**CTHT_0054190, Proteasome subunit beta, Chaetomium thermophilum**

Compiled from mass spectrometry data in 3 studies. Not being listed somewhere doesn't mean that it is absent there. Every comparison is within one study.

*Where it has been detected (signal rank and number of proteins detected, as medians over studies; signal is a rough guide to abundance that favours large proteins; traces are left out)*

* cultured cells | rank 660 of 5000 (1 study)
* mycelium | rank 1300 of 3700 (1 study)

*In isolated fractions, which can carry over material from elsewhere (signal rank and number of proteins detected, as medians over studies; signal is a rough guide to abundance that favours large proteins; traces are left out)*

* cultured cells, high-molecular-weight SEC fractions | rank 190 of 3000 (1 study)